## Sus scrofa PRUNE1 Prune exopolyphosphatase 1

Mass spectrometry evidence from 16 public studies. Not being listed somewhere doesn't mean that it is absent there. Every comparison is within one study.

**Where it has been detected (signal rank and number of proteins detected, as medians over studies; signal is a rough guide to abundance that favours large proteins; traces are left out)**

  left atrium  rank 1400 of 5200 (1 study)
  right atrium  rank 1400 of 5200 (1 study)
  right ventricle  rank 1400 of 5000 (1 study)
  left ventricle  rank 1500 of 5000 (1 study)
  granulosa cells  rank 1500 of 4300 (1 study)
  heart left ventricle  rank 1400 of 3500 (1 study)
  sperm  rank 990 of 1700 (1 study)
  longissimus dorsi muscle  rank 2000 of 5100 (1 study)
  cerebral cortex  rank 1900 of 4600 (1 study)
  distal colon  rank 1700 of 3200 (1 study)
  lung  rank 2700 of 6100 (1 study)
  pancreatic ductal organoids  rank 3100 of 8300 (1 study)
  kidney  rank 2100 of 3300 (1 study)
  pancreas  rank 3000 of 6500 (2 studies, 2900 to 3200)
  skeletal muscle  rank 2100 of 3000 (1 study)
  caudate nucleus  rank 2800 of 5100 (1 study)
  anterior pituitary cells  rank 3300 of 6400 (1 study)
  endometrium  rank 3000 of 5100 (1 study)
  liver  rank 3900 of 5600 (1 study)